NUB1 – At2g12550, Arabidopsis thaliana [Q500V3]

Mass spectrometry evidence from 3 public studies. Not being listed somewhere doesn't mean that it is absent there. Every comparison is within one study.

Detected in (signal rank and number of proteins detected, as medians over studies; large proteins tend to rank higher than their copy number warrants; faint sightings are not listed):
mature pollen [no. 1100 of 3700 (1 study)]
seed [no. 3500 of 7800 (1 study)]
whole plant [no. 7100 of 10000 (1 study)]